## CPNE6 Copine-6 in Homo sapiens

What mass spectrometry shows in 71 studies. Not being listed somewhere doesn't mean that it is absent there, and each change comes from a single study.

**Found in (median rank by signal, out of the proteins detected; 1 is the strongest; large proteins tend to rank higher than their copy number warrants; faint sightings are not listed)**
- trigeminal ganglion [rank 140 of 2300 (1 study)]
- olfactory bulb [rank 190 of 3000 (2 studies, 98 to 280)]
- CA1 region of hippocampus [rank 260 of 5300 (1 study)]
- hippocampus [rank 280 of 4100 (4 studies, 250 to 550)]
- perirhinal cortex [rank 310 of 4900 (1 study)]
- hippocampal graft (Homo sapiens with Mus musculus) [rank 410 of 7600 (1 study)]
- dentate gyrus [rank 420 of 4900 (1 study)]
- entorhinal cortex [rank 440 of 4800 (1 study)]
- middle temporal gyrus [rank 400 of 3200 (1 study)]
- cerebral cortex [rank 600 of 5500 (5 studies, 460 to 1100)]
- premotor cortex [rank 510 of 3700 (1 study)]
- prefrontal cortex [rank 680 of 5100 (2 studies, 640 to 720)]
- white matter [rank 490 of 2600 (5 studies, 310 to 1400)]
- temporal cortex [rank 700 of 4800 (2 studies, 460 to 930)]
- substantia nigra [rank 580 of 3200 (4 studies, 160 to 1500)]
- appendix [rank 480 of 2000 (1 study)]
- temporal lobe [rank 660 of 3800 (1 study)]
- sensorimotor cortex [rank 630 of 3200 (1 study)]
- brainstem [rank 930 of 4000 (1 study)]
- brain [rank 1000 of 4700 (5 studies, 880 to 1400)]
- parietal cortex [rank 920 of 3700 (1 study)]
- adrenal gland [rank 930 of 3600 (1 study)]
- frontal cortex [rank 930 of 3500 (6 studies, 460 to 1400)]
- cerebellum [rank 1000 of 3700 (5 studies, 560 to 1800)]
- decidua [rank 720 of 1900 (1 study)]
- amygdala [rank 690 of 1700 (1 study)]
- medulla oblongata [rank 960 of 2900 (1 study)]
- seminal vesicle [rank 760 of 1800 (1 study)]
- thyroid [rank 850 of 2200 (1 study)]
- occipital cortex [rank 1100 of 3800 (1 study)]
- retina [rank 1200 of 4100 (2 studies, 1100 to 1400)]
- chorionic villi [rank 740 of 1500 (1 study)]
- midbrain organoids [rank 1600 of 6300 (1 study)]
- tonsil [rank 960 of 2200 (1 study)]
- motor cortex [rank 1200 of 3000 (1 study)]
- prostate [rank 1100 of 2500 (1 study)]
- endometrium [rank 1700 of 4000 (1 study)]
- placenta [rank 1300 of 2500 (1 study)]
- dorsolateral prefrontal cortex [rank 1500 of 2800 (1 study)]
- jejunal enterocytes [rank 2200 of 6200 (1 study)]
- jejunal mucosa [rank 2300 of 6400 (1 study)]
- hCMEC/D3 cells [rank 1700 of 3200 (1 study)]
- anus [rank 1600 of 2600 (1 study)]
- high-grade glioma [rank 2100 of 4600 (1 study)]
- Purkinje cells [rank 1900 of 3400 (1 study)]
- kidney [rank 2600 of 6400 (1 study)]
- glioblastoma [rank 2300 of 4300 (2 studies, 760 to 3900)]
- kidney tubulointerstitium [rank 3200 of 6800 (1 study)]
- craniopharyngioma [rank 3100 of 5300 (1 study)]
- kidney cortex [rank 3700 of 6200 (1 study)]
- medulloblastoma [rank 4400 of 8200 (1 study)]
- medulloblastoma tumor [rank 4500 of 8300 (1 study)]
- thoracic aorta [rank 4200 of 6800 (1 study)]

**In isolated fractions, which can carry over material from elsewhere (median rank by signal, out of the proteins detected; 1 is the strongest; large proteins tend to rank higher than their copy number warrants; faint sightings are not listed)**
- cerebrospinal fluid, extracellular vesicles [rank 14 of 470 (1 study)]
- spinal cord, synaptoneurosomes [rank 420 of 5500 (1 study)]
- angular gyrus, sarkosyl-insoluble fraction [rank 540 of 7500 (1 study)]
- brain white matter, myelin [rank 430 of 4600 (1 study)]
- angular gyrus, Sarkosyl-soluble fraction [rank 420 of 4000 (1 study)]
- cerebral cortex, synaptoneurosomes [rank 480 of 5400 (1 study)]
- brain, extracellular vesicles [rank 330 of 2400 (2 studies, 300 to 360)]
- cerebral cortex, microvessels [rank 650 of 6100 (1 study)]
- white matter, extracellular vesicles [rank 530 of 3500 (1 study)]
- frontal cortex, sarkosyl-insoluble fraction [rank 440 of 2100 (1 study)]
- prefrontal cortex, large extracellular vesicles [rank 310 of 1100 (1 study)]
- retina, RIPA buffer extract [rank 760 of 4600 (1 study)]

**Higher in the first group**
- cortical organoids (IDMA medium) vs undifferentiated iPSCs [10-week cortical organoids differentiated from human induced pluripotent stem cells vs human induced pluripotent stem cells (UCLiOO017-A-1 line)]: quantified only in IDMA organoid (n=3)
- cortical organoids (BrainPhys medium) vs undifferentiated iPSCs [10-week cortical organoids differentiated from human induced pluripotent stem cells vs human induced pluripotent stem cells (UCLiOO017-A-1 line)]: quantified only in BrainPhys organoid (n=3)
- C9ORF72 frontotemporal dementia vs control [synaptosomes from postmortem human frontal cortex]: 1.6x (n=10)
- CAF-induced MDSC vs immature dendritic cells [monocyte-derived myeloid cells from healthy human blood donors]: quantified only in CAF-induced MDSC (n=3)
- day 60 vs day 40 [intact dorsal forebrain-enriched telencephalic organoids grown from human H9 embryonic stem cells]: 2.6x (n=3)
- semantic dementia vs non-demented controls [laser-microdissected grey matter of temporal cortex from human post-mortem brain]: 1.7x (n=22)
- early-onset Alzheimer's disease vs age-matched cognitively unimpaired younger controls [post-mortem middle temporal lobe grey matter from human donors]: 1.7x (n=11)
- hypospermatogenesis vs obstructive azoospermia with normal spermatogenesis [formalin-fixed paraffin-embedded testis biopsies from men with azoospermia]: 6x (n=9)
- Sertoli cell only syndrome vs obstructive azoospermia with normal spermatogenesis [formalin-fixed paraffin-embedded testis biopsies from men with azoospermia]: 16x (n=9)

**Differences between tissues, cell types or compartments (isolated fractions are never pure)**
- isolated cerebral vessels vs bulk cortical tissue [cortical brain tissue of healthy adult humans]: 7.2x lower (n=4)